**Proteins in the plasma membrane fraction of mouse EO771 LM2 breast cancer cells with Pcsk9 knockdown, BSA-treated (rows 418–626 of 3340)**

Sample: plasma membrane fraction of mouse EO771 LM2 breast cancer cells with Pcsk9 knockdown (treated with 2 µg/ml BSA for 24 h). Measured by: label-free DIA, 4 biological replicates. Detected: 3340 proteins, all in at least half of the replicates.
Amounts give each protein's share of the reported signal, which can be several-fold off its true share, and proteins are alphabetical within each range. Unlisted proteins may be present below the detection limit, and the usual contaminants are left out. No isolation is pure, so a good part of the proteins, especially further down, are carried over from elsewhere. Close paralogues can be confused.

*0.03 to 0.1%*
- Abce1 (ATP-binding cassette sub-family E member 1) [P61222]
- Abi1 (Abl interactor 1) [Q8CBW3]
- Adgre5 (Adhesion G protein-coupled receptor E5) [A0A0D9SEG8]
- Afdn (Afadin) [E9Q9C3]
- Ahcyl1 (S-adenosylhomocysteine hydrolase-like protein 1) [Q80SW1]
- Aif1l (Allograft inflammatory factor 1-like) [Q9EQX4]
- Aldh2 (Aldehyde dehydrogenase, mitochondrial) [P47738]
- Ano6 (Anoctamin-6) [Q6P9J9]
- Anp32b (Acidic leucine-rich nuclear phosphoprotein 32 family member B) [Q9EST5]
- Anxa11 (Annexin A11) [P97384]
- Anxa7 (Annexin A7) [Q07076]
- Aph1a (Gamma-secretase subunit APH-1A) [Q8BVF7]
- Aprt (Adenine phosphoribosyltransferase) [P08030]
- Arf6 (ADP-ribosylation factor 6) [P62331]
- Asph (Aspartyl/asparaginyl beta-hydroxylase) [Q8BSY0]
- Ass1 (Argininosuccinate synthase) [P16460]
- Axl (Tyrosine-protein kinase receptor UFO) [Q00993]
- B2m (Beta-2-microglobulin) [P01887]
- Bax (Apoptosis regulator BAX) [Q07813]
- Cacybp (Calcyclin-binding protein) [Q9CXW3]
- Cap1 (Adenylyl cyclase-associated protein 1) [P40124]
- Capn2 (Calpain-2 catalytic subunit) [O08529]
- Caprin1 (Caprin-1) [Q60865]
- Cav2 (Caveolin-2) [Q9WVC3]
- Celf1 (CUGBP Elav-like family member 1) [P28659]
- Cep55 (Centrosomal protein of 55 kDa) [Q8BT07]
- Chmp1a (Charged multivesicular body protein 1a) [Q921W0]
- Clic4 (Chloride intracellular channel protein 4) [Q9QYB1]
- Clint1 (Clathrin interactor 1) [Q5SUH7]
- Cltb (Clathrin light chain B) [Q6IRU5]
- Cox4i1 (Cytochrome c oxidase subunit 4 isoform 1, mitochondrial) [P19783]
- Cpne2 (Copine-2) [P59108]
- Cr1l (Complement component receptor 1-like protein) [Q64735]
- Cs (Citrate synthase, mitochondrial) [Q9CZU6]
- Cse1l (Exportin-2) [Q9ERK4]
- Cstb (Cystatin-B) [Q62426]
- Ctps1 (CTP synthase 1) [P70698]
- Cttn (Src substrate cortactin) [Q60598]
- Dab2 (Disabled homolog 2) [P98078]
- Dars1 (Aspartate--tRNA ligase, cytoplasmic) [Q922B2]
- Dbi (Acyl-CoA-binding protein) [P31786]
- Ddah1 (N(G),N(G)-dimethylarginine dimethylaminohydrolase 1) [Q9CWS0]
- Dynll1 (Dynein light chain 1, cytoplasmic) [P63168]
- Ehd3 (EH domain-containing protein 3) [Q9QXY6]
- Eif6 (Eukaryotic translation initiation factor 6) [O55135]
- Eprs1 (Bifunctional glutamate/proline--tRNA ligase) [Q8CGC7]
- Erbin (Erbin) [Q80TH2]
- Ero1a (ERO1-like protein alpha) [Q8R180]
- Esyt2 (Extended synaptotagmin-2) [Q3TZZ7]
- Ezr (Ezrin) [P26040]
- Fam234a (Protein FAM234A) [Q8C0Z1]
- Farp2 (FERM, ARHGEF and pleckstrin domain-containing protein 2) [Q91VS8]
- Fasn (Fatty acid synthase) [P19096]
- Fermt2 (Fermitin family homolog 2) [Q8CIB5]
- Fmnl3 (Formin-like protein 3) [Q6ZPF4]
- Gab1 (GRB2-associated-binding protein 1) [A0A1B0GS41]
- Ganab (Neutral alpha-glucosidase AB) [Q8BHN3]
- Gars1 (Glycine--tRNA ligase) [Q9CZD3]
- Gdi2 (Rab GDP dissociation inhibitor beta) [Q61598]
- Glud1 (Glutamate dehydrogenase 1, mitochondrial) [P26443]
- Gm364 (Transmembrane 9 superfamily member) [A2AFI6]
- Gnaq (Guanine nucleotide-binding protein G(q) subunit alpha) [P21279]
- Golga7 (Golgin subfamily A member 7) [Q91W53]
- Got2 (Aspartate aminotransferase, mitochondrial) [P05202]
- Gpd2 (Glycerol-3-phosphate dehydrogenase, mitochondrial) [Q64521]
- Gpi (Glucose-6-phosphate isomerase) [P06745]
- Gsto1 (Glutathione S-transferase omega-1) [O09131]
- H1-3 (Histone H1.3) [P43277]
- Hnrnpa1 (Heterogeneous nuclear ribonucleoprotein A1) [P49312]
- Hnrnpab (Heterogeneous nuclear ribonucleoprotein A/B) [Q99020]
- Ifitm2 (Interferon-induced transmembrane protein 2) [Q99J93]
- Il1rap (Interleukin-1 receptor accessory protein) [Q61730]
- Il2rg (Cytokine receptor common subunit gamma) [P34902]
- Ipo9 (Importin-9) [Q91YE6]
- Itgav (Integrin alpha-V) [P43406]
- Itm2c (Integral membrane protein 2C) [Q91VK4]
- Kars1 (Lysine--tRNA ligase) [Q99MN1]
- Kct2 (Keratinocyte-associated transmembrane protein 2) [Q8K201]
- Kdelr2 (ER lumen protein-retaining receptor 2) [Q9CQM2]
- Kras (GTPase KRas) [P32883]
- L1cam (Neural cell adhesion molecule L1) [A2AFG7]
- Lamp2 (Lysosome-associated membrane glycoprotein 2) [P17047]
- Lamtor1 (Ragulator complex protein LAMTOR1) [Q9CQ22]
- Lbr (Delta(14)-sterol reductase LBR) [Q3U9G9]
- Lima1 (LIM domain and actin-binding protein 1) [Q9ERG0]
- Lman1 (Protein ERGIC-53) [Q9D0F3]
- Lman2 (Vesicular integral-membrane protein VIP36) [Q9DBH5]
- Lyn (Tyrosine-protein kinase Lyn) [P25911]
- Magea13 (MAGE family member A13) [Q99PA7]
- Mapre1 (Microtubule-associated protein RP/EB family member 1) [Q61166]
- Mdh2 (Malate dehydrogenase, mitochondrial) [P08249]
- Mgst1 (Microsomal glutathione S-transferase 1) [Q91VS7]
- Mri1 (Methylthioribose-1-phosphate isomerase) [Q9CQT1]
- Nans (N-acetylneuraminate-9-phosphate synthase) [Q99J77]
- Nars1 (Asparagine--tRNA ligase, cytoplasmic) [Q8BP47]
- Ndfip1 (NEDD4 family-interacting protein 1) [Q8R0W6]
- Nedd4 (E3 ubiquitin-protein ligase NEDD4) [P46935]
- Nexn (Nexilin) [A0A0G2JGI1]
- Nsfl1c (NSFL1 cofactor p47) [Q9CZ44]
- P10404 (MLV-related proviral Env polyprotein)
- P4ha2 (Prolyl 4-hydroxylase subunit alpha-2) [Q60716]
- Paics (Bifunctional phosphoribosylaminoimidazole carboxylase/phosphoribosylaminoimidazole succinocarboxamide synthetase) [Q9DCL9]
- Palm (Paralemmin-1) [Q9Z0P4]
- Park7 (Parkinson disease protein 7 homolog) [Q99LX0]
- Pdlim7 (PDZ and LIM domain protein 7) [Q3TJD7]
- Pfkl (ATP-dependent 6-phosphofructokinase, liver type) [P12382]
- Phb1 (Prohibitin 1) [P67778]
- Phb2 (Prohibitin-2) [O35129]
- Pi4ka (Phosphatidylinositol 4-kinase alpha) [E9Q3L2]
- Picalm (Phosphatidylinositol-binding clathrin assembly protein) [Q7M6Y3]
- Plaur (Urokinase plasminogen activator surface receptor) [P35456]
- Plin3 (Perilipin-3) [Q9DBG5]
- Pls3 (Plastin-3) [Q99K51]
- Por (NADPH--cytochrome P450 reductase) [P37040]
- Ppa1 (Inorganic pyrophosphatase) [Q9D819]
- Ppic (Peptidyl-prolyl cis-trans isomerase C) [P30412]
- Ppp1r18 (Phostensin) [Q8BQ30]
- Prep (Prolyl endopeptidase) [Q9QUR6]
- Prkca (Protein kinase C) [Q4VA93]
- Prmt1 (Protein arginine N-methyltransferase 1) [Q9JIF0]
- Procr (Endothelial protein C receptor) [Q64695]
- Prps1 (Ribose-phosphate pyrophosphokinase 1) [Q9D7G0]
- Psen1 (Presenilin-1) [P49769]
- Psma6 (Proteasome subunit alpha type-6) [Q9QUM9]
- Psmb1 (Proteasome subunit beta type-1) [O09061]
- Psmc1 (26S proteasome regulatory subunit 4) [P62192]
- Psmc5 (26S proteasome regulatory subunit 8) [P62196]
- Psmd2 (26S proteasome non-ATPase regulatory subunit 2) [Q8VDM4]
- Ptbp1 (Polypyrimidine tract-binding protein 1) [P17225]
- Rab21 (Ras-related protein Rab-21) [P35282]
- Rab22a (Ras-related protein Rab-22A) [P35285]
- Rab35 (Ras-related protein Rab-35) [Q6PHN9]
- Rab5a (Ras-related protein Rab-5A) [Q9CQD1]
- Raet1e (Retinoic acid early-inducible protein 1-epsilon) [Q9CZQ6]
- Ralb (Ras-related protein Ral-B) [Q9JIW9]
- Rars1 (Arginine--tRNA ligase, cytoplasmic) [Q9D0I9]
- Rasa3 (Ras GTPase-activating protein 3) [Q60790]
- Rbx1 (E3 ubiquitin-protein ligase RBX1) [P62878]
- Reep5 (Receptor expression-enhancing protein) [G3X8R0]
- Rhog (Rho-related GTP-binding protein RhoG) [P84096]
- Rpa1 (Replication protein A 70 kDa DNA-binding subunit) [Q8VEE4]
- Rpl23 (Large ribosomal subunit protein uL14) [P62830]
- Rpl26 (Large ribosomal subunit protein uL24) [P61255]
- Rpl35 (Large ribosomal subunit protein uL29) [Q6ZWV7]
- Rpl35a (Large ribosomal subunit protein eL33) [O55142]
- Rpl8 (Large ribosomal subunit protein uL2) [P62918]
- Rps12 (Small ribosomal subunit protein eS12) [P63323]
- Rps15a (Small ribosomal subunit protein uS8) [P62245]
- Rps2 (Small ribosomal subunit protein uS5) [P25444]
- Rps27 (Small ribosomal subunit protein eS27) [Q6ZWU9]
- Rrm1 (Ribonucleoside-diphosphate reductase large subunit) [P07742]
- Ruvbl1 (RuvB-like 1) [P60122]
- S100a13 (Protein S100-A13) [P97352]
- Scarb1 (Scavenger receptor class B member 1) [Q61009]
- Scarb2 (Lysosome membrane protein 2) [O35114]
- Scrib (Protein scribble homolog) [Q80U72]
- Sdc4 (Syndecan-4) [O35988]
- Sec23b (Protein transport protein Sec23B) [Q9D662]
- Sec61b (Protein transport protein Sec61 subunit beta) [Q9CQS8]
- Septin2 (Septin-2) [P42208]
- Sfpq (Splicing factor, proline- and glutamine-rich) [Q8VIJ6]
- Shmt2 (Serine hydroxymethyltransferase, mitochondrial) [Q9CZN7]
- Skp1 (S-phase kinase-associated protein 1) [Q9WTX5]
- Slc12a2 (Solute carrier family 12 member 2) [E9QM38]
- Slc25a5 (ADP/ATP translocase 2) [P51881]
- Slc30a1 (Proton-coupled zinc antiporter SLC30A1) [Q60738]
- Slc39a10 (Zinc transporter ZIP10) [Q6P5F6]
- Slc39a14 (Metal cation symporter ZIP14) [Q75N73]
- Slc4a7 (Anion exchange protein) [F8VQC9]
- Slc5a3 (Sodium/myo-inositol cotransporter) [Q9JKZ2]
- Specc1 (Cytospin-B) [A0A0J9YUR2]
- Src (Proto-oncogene tyrosine-protein kinase Src) [P05480]
- Srm (Spermidine synthase) [Q64674]
- Ssr4 (Translocon-associated protein subunit delta) [Q62186]
- Steap2 (Metalloreductase STEAP2) [Q8BWB6]
- Sting1 (Stimulator of interferon genes protein) [Q3TBT3]
- Stub1 (E3 ubiquitin-protein ligase CHIP) [Q9WUD1]
- Stx12 (Syntaxin-12) [Q9ER00]
- Stxbp3 (Syntaxin-binding protein 3) [Q60770]
- Syncrip (Heterogeneous nuclear ribonucleoprotein Q) [Q7TMK9]
- Sypl1 (Synaptophysin-like protein 1) [O09117]
- Tbc1d15 (TBC1 domain family member 15) [Q9CXF4]
- Tcirg1 (V-type proton ATPase subunit a) [Q9JHF5]
- Tmed10 (Transmembrane emp24 domain-containing protein 10) [Q9D1D4]
- Tmem119 (Transmembrane protein 119) [Q8R138]
- Tmem176b (Transmembrane protein 176B) [Q9R1Q6]
- Tmod3 (Tropomodulin-3) [Q9JHJ0]
- Tmsb10 (Thymosin beta-10) [Q6ZWY8]
- Top2a (DNA topoisomerase 2-alpha) [Q01320]
- Top2b (DNA topoisomerase 2-beta) [Q64511]
- Tspan9 (Tetraspanin-9) [Q8BJU2]
- Uba1 (Ubiquitin-like modifier-activating enzyme 1) [Q02053]
- Ube2d2 (Ubiquitin-conjugating enzyme E2 D2) [P62838]
- Ube2m (NEDD8-conjugating enzyme Ubc12) [P61082]
- Uggt1 (UDP-glucose:glycoprotein glucosyltransferase 1) [Q6P5E4]
- Umps (Uridine 5'-monophosphate synthase) [P13439]
- Unc5b (Netrin receptor UNC5B) [Q8K1S3]
- Vamp8 (Vesicle-associated membrane protein 8) [O70404]
- Vars1 (Valine--tRNA ligase) [Q9Z1Q9]
- Vcl (Vinculin) [Q64727]
- Vcpip1 (Ubiquitinyl hydrolase 1) [A0A0R4J0M9]
- Vdac3 (Non-selective voltage-gated ion channel VDAC3) [Q60931]
- Vps35 (Vacuolar protein sorting-associated protein 35) [Q9EQH3]
- Vps4b (Vacuolar protein sorting-associated protein 4B) [P46467]
- Vta1 (Vacuolar protein sorting-associated protein VTA1 homolog) [Q9CR26]
- Vti1b (Vesicle transport through interaction with t-SNAREs 1B homolog) [Q91XH6]
- Wdr1 (WD repeat-containing protein 1) [O88342]
- Xpo1 (Exportin-1) [Q6P5F9]
- Xpo5 (Exportin-5) [Q924C1]